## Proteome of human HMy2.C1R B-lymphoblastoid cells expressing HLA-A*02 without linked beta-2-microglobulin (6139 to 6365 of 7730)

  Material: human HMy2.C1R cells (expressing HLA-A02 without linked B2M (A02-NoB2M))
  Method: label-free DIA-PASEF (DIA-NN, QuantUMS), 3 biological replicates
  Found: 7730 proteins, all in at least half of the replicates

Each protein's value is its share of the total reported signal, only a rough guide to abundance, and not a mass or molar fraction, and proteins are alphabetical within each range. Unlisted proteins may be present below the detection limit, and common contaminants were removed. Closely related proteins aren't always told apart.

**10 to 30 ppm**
Protein Abitram (ABITRAM); Actin-related protein 3B (ACTR3B); Probable inactive tRNA-specific adenosine deaminase-like protein 3 (ADAT3); Aldo-keto reductase family 1 member C2 (AKR1C2); Alpha-ketoglutarate-dependent dioxygenase alkB homolog 4 (ALKBH4); Alsin (ALS2); Activating molecule in BECN1-regulated autophagy protein 1 (AMBRA1); Ankyrin repeat domain-containing protein 11 (ANKRD11); Ankyrin repeat and SAM domain-containing protein 1A (ANKS1A); Anoctamin-10 (ANO10); AP-5 complex subunit sigma-1 (AP5S1); AT-rich interactive domain-containing protein 4A (ARID4A); Protein ARK2N (ARK2N); ADP-ribosylation factor-like protein 6-interacting protein 1 (ARL6IP1); Ankyrin repeat and SOCS box protein 7 (ASB7); Protein Atg16l2 (ATG16L2); Sarcoplasmic/endoplasmic reticulum calcium ATPase 1 (ATP2A1); Beta-1,3-glucosyltransferase (B3GLCT); Basic leucine zipper transcriptional factor ATF-like 3 (BATF3); Cholinesterase (BCHE); Bcl-2-like protein 1 (BCL2L1); BET1-like protein (BET1L); Baculoviral IAP repeat-containing protein 3 (BIRC3); BLOC-1-related complex subunit 8 (BORCS8); Protein C19orf12 (C19orf12).
Guanine nucleotide exchange factor C9orf72 (C9orf72); CDK5 and ABL1 enzyme substrate 1 (CABLES1); Coiled-coil domain-containing protein 82 (CCDC82); G1/S-specific cyclin-D2 (CCND2); CD83 antigen (CD83); Serine/threonine-protein kinase MRCK alpha (CDC42BPA); Cdc42 effector protein 4 (CDC42EP4); Centromere protein I (CENPI); Centromere protein K (CENPK); Centrosomal protein of 120 kDa (CEP120); Chromodomain-helicase-DNA-binding protein 8 (CHD8); Chromodomain-helicase-DNA-binding protein 9 (CHD9); Rab proteins geranylgeranyltransferase component A 2 (CHML); Chromosome transmission fidelity protein 8 homolog (CHTF8); Corepressor interacting with RBPJ 1 (CIR1); Cyclin-dependent kinases regulatory subunit 2 (CKS2); Bis(monoacylglycero)phosphate synthase CLN5 (CLN5); Complement receptor type 1 (CR1); EF-hand calcium-binding domain-containing protein 4B (CRACR2A); Peroxisomal carnitine O-octanoyltransferase (CROT); Disheveled-associated activator of morphogenesis 1 (DAAM1); DDB1- and CUL4-associated factor 16 (DCAF16); Microprocessor complex subunit DGCR8 (DGCR8); Dehydrogenase/reductase SDR family member 13 (DHRS13); Dynein axonemal heavy chain 17 (DNAH17).
Protein C-mannosyl-transferase DPY19L3 (DPY19L3); Ribonuclease 3 (DROSHA); Dermatan-sulfate epimerase (DSE); tRNA-uridine aminocarboxypropyltransferase 2 (DTWD2); Segment polarity protein dishevelled homolog DVL-2 (DVL2); Cytoplasmic dynein 2 intermediate chain 2 (DYNC2I2); Eukaryotic translation initiation factor 1 (EIF1); ETS-related transcription factor Elf-2 (ELF2); Elongin BC and Polycomb repressive complex 2-associated protein (EPOP); Protein phosphatase EYA3 (EYA3); Fibulin-1 (FBLN1); Probable fibrosin-1 (FBRS); Fibrosin-1-like protein (FBRSL1); F-box/LRR-repeat protein 6 (FBXL6); F-box/WD repeat-containing protein 2 (FBXW2); Formin-binding protein 1-like (FNBP1L); Fibronectin type III and SPRY domain-containing protein 1 (FSD1); Galactocerebrosidase (GALC); N-acetylgalactosamine-6-sulfatase (GALNS); Guanylate-binding protein 1 (GBP1); Protein GPR108 (GPR108); GRAM domain-containing protein 4 (GRAMD4); Histone deacetylase 5 (HDAC5); Holliday junction recognition protein (HJURP); Protein Hook homolog 2 (HOOK2).
Intraflagellar transport protein 88 homolog (IFT88); Interleukin-10 receptor subunit beta (IL10RB); Interleukin-27 receptor subunit alpha (IL27RA); INO80 complex subunit C (INO80C); Katanin p60 ATPase-containing subunit A1 (KATNA1); Lysine-specific demethylase 5C (KDM5C); Kelch-like protein 18 (KLHL18); Lymphocyte transmembrane adapter 1 (LAX1); Galectin-12 (LGALS12); Leucine-rich repeat-containing protein 1 (LRRC1); Leucine-rich repeat-containing protein 41 (LRRC41); U7 snRNA-associated Sm-like protein LSm11 (LSM11); Lymphocyte-specific protein 1 (LSP1); LYR motif-containing protein 4 (LYRM4); Leucine-zipper-like transcriptional regulator 1 (LZTR1); Mitogen-activated protein kinase kinase kinase 1 (MAP3K1); Mitogen-activated protein kinase kinase kinase 21 (MAP3K21); Microtubule-associated protein 9 (MAP9); Nucleotidyltransferase MB21D2 (MB21D2); MBT domain-containing protein 1 (MBTD1); Maternal embryonic leucine zipper kinase (MELK); Major facilitator superfamily domain-containing protein 10 (MFSD10); Muskelin (MKLN1); Protein AF-9 (MLLT3); DBH-like monooxygenase protein 1 (MOXD1).
Mpv17-like protein 2 (MPV17L2); E3 ubiquitin-protein ligase MSL2 (MSL2); Mitotic-spindle organizing protein 2A (MZT2A); NEDD4-binding protein 2 (N4BP2); Napsin-A (NAPSA); NADH dehydrogenase (ubiquinone) complex I, assembly factor 6 (NDUFAF6); Nuclear factor of activated T-cells 5 (NFAT5); Nidogen-1 (NID1); Nuclear receptor subfamily 2 group F member 6 (NR2F6); Uridine diphosphate glucose pyrophosphatase NUDT14 (NUDT14); Mitochondrial coenzyme A diphosphatase NUDT8 (NUDT8); tRNA N6-adenosine threonylcarbamoyltransferase, mitochondrial (OSGEPL1); OTU domain-containing protein 3 (OTUD3); Prolyl 3-hydroxylase 2 (P3H2); Pericentrin (PCNT); Protein PET117 homolog, mitochondrial (PET117); Phosphatase and actin regulator 2 (PHACTR2); PHD finger protein 20-like protein 1 (PHF20L1); Phosphatidylinositol N-acetylglucosaminyltransferase subunit A (PIGA); Phosphoinositide 3-kinase regulatory subunit 6 (PIK3R6); Plexin-C1 (PLXNC1); DNA polymerase epsilon subunit 2 (POLE2); DNA-directed RNA polymerase III subunit RPC10 (POLR3K); Serine/threonine-protein phosphatase 4 regulatory subunit 4 (PPP4R4); 5'-AMP-activated protein kinase subunit gamma-2 (PRKAG2).
Receptor-type tyrosine-protein phosphatase eta (PTPRJ); R3H domain-containing protein 1 (R3HDM1); DNA repair protein RAD51 homolog 1 (RAD51); RAD51-associated protein 1 (RAD51AP1); Retinoic acid-induced protein 1 (RAI1); Ras GTPase-activating protein 3 (RASA3); Ribokinase (RBKS); Rabenosyn-5 (RBSN); Rapamycin-insensitive companion of mTOR (RICTOR); RILP-like protein 1 (RILPL1); E3 ubiquitin-protein ligase RNF10 (RNF10); E3 ubiquitin ligase RNF121 (RNF121); E3 ubiquitin-protein ligase RNF123 (RNF123); RNA polymerase I-specific transcription initiation factor RRN3 (RRN3); RING finger and SPRY domain-containing protein 1 (RSPRY1); Retrotransposon Gag-like protein 8A (RTL8A); SEC14-like protein 1 (SEC14L1); Semaphorin-4C (SEMA4C); Histone-lysine N-methyltransferase SETD1B (SETD1B); SH2 domain-containing protein 2A (SH2D2A); Mitochondrial glutathione transporter SLC25A40 (SLC25A40); Long-chain fatty acid transport protein 1 (SLC27A1); Proton-coupled zinc antiporter SLC30A5 (SLC30A5); Sodium- and chloride-dependent taurine transporter (SLC6A6); U11/U12 small nuclear ribonucleoprotein 48 kDa protein (SNRNP48).
Sorting nexin-14 (SNX14); AMSH-like protease (STAMBPL1); Metalloreductase STEAP3 (STEAP3); TGF-beta-activated kinase 1 and MAP3K7-binding protein 2 (TAB2); Deoxyribonuclease TATDN3 (TATDN3); TBC1 domain family member 1 (TBC1D1); TBC1 domain family member 22B (TBC1D22B); TBC1 domain family member 7 (TBC1D7); TBC domain-containing protein kinase-like protein (TBCK); Transcription factor 4 (TCF4); Transmembrane and coiled-coil domain-containing protein 6 (TMCO6); Thiamine pyrophosphokinase 1 (TPK1); Translocating chain-associated membrane protein 2 (TRAM2); Short transient receptor potential channel 4-associated protein (TRPC4AP); Tetraspanin-14 (TSPAN14); Tetraspanin-33 (TSPAN33); 18S rRNA aminocarboxypropyltransferase (TSR3); Tetratricopeptide repeat protein 13 (TTC13); Gamma-tubulin complex component 5 (TUBGCP5); Ubiquitin-conjugating enzyme E2 T (UBE2T); Ubiquitin-protein ligase E3B (UBE3B); Ubinuclein-2 (UBN2); WD repeat, SAM and U-box domain-containing protein 1 (WDSUB1); WD and tetratricopeptide repeats protein 1 (WDTC1); YY1-associated protein 1 (YY1AP1).
Zinc finger and BTB domain-containing protein 21 (ZBTB21); Zinc finger and BTB domain-containing protein 43 (ZBTB43); Zinc fingers and homeoboxes protein 1 (ZHX1); Zinc finger protein 511 (ZNF511).

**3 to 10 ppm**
Microtubule organization protein AKNA (AKNA); Rho GTPase-activating protein 27 (ARHGAP27); Rho GTPase-activating protein 5 (ARHGAP5); C1GALT1-specific chaperone 1 (C1GALT1C1); CD99 antigen-like protein 2 (CD99L2); Centromere protein O (CENPO); Chromodomain-helicase-DNA-binding protein 6 (CHD6); Dual specificity protein kinase CLK4 (CLK4); Atypical kinase COQ8B, mitochondrial (COQ8B).
DDB1- and CUL4-associated factor 6 (DCAF6); DNA (cytosine-5)-methyltransferase 3A (DNMT3A); Docking protein 2 (DOK2); Denticleless protein homolog (DTL); E2F-associated phosphoprotein (EAPP); Fanconi anemia group B protein (FANCB); F-box only protein 42 (FBXO42); GATA zinc finger domain-containing protein 1 (GATAD1); Glutamyl-tRNA(Gln) amidotransferase subunit C, mitochondrial (GATC).
Protein GUCD1 (GUCD1); Probable E3 ubiquitin-protein ligase HECTD4 (HECTD4); Inhibitor of Bruton tyrosine kinase (IBTK); BTB/POZ domain-containing protein KCTD21 (KCTD21); Histone-lysine N-methyltransferase 2B (KMT2B); Low-density lipoprotein receptor (LDLR); tRNA N(3)-cytidine methyltransferase METTL8, mitochondrial (METTL8); Ubiquitin carboxyl-terminal hydrolase MINDY-3 (MINDY3); NK-tumor recognition protein (NKTR).
2-oxoglutarate and iron-dependent oxygenase domain-containing protein 2 (OGFOD2); OTU domain-containing protein 7B (OTUD7B); E3 SUMO-protein ligase PIAS4 (PIAS4); E3 ubiquitin-protein ligase PPP1R11 (PPP1R11); PR domain zinc finger protein 2 (PRDM2); Pseudouridylate synthase PUS7L (PUS7L); tRNA pseudouridine synthase-like 1 (PUSL1); Arginine-glutamic acid dipeptide repeats protein (RERE); Secretion-regulating guanine nucleotide exchange factor (SERGEF).
SPRY domain-containing protein 7 (SPRYD7); Serine/arginine-rich splicing factor 8 (SRSF8); Syntaxin-binding protein 4 (STXBP4); Small VCP/p97-interacting protein (SVIP); Synaptotagmin-like protein 1 (SYTL1); F-box-like/WD repeat-containing protein TBL1X (TBL1X); Ribosome quality control complex subunit TCF25 (TCF25); Transmembrane protein 161B (TMEM161B); Transmembrane protein 94 (TMEM94).
Cytochrome b-c1 complex subunit 6, mitochondrial (UQCRH); Protein YIPF2 (YIPF2); Zinc finger protein 655 (ZNF655).